Mus musculus Trim75 – Tripartite motif-containing protein 75

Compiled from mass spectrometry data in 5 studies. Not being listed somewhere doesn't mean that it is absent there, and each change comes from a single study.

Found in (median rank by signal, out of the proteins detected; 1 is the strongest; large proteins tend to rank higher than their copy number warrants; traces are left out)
- MII oocytes	no. 1500 of 5200 (2 studies, 1100 to 1800)
- late 1-cell embryo	no. 1800 of 5200 (2 studies, 1300 to 2300)
- 1-cell embryo	no. 1600 of 2500 (1 study)
- neural progenitor cells	no. 4300 of 6300 (1 study)

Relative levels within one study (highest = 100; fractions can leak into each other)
- MII oocytes 100, late 1-cell embryo 80, late 2-cell embryo 31
- MII oocytes 100, late 1-cell embryo 54, blastocyst 17, late 2-cell embryo 13, down to 4-cell embryo 8

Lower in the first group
- cultured early preimplantation embryos of mice | cycloheximide (9 h) vs untreated (9 h) | 6.3x (n=2)
- cultured early preimplantation embryos of mice | cycloheximide (12 h) vs untreated (12 h) | 10x (n=2)
- late 2-cell embryos of B6D2F1 mice vs late 1-cell embryos of B6D2F1 mice | late 2-cell embryos vs late 1-cell embryos | 2.5x (n=2)
- mouse oocytes and preimplantation embryos | late 2-cell embryo vs late 1-cell embryo | 4.2x (n=3)

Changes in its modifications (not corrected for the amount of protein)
- T314 phosphorylation (Q3UWZ0): brain hemispheres of mice | K3 tauopathy transgenic vs wild type, both vehicle-treated | 1.3x higher (n=4)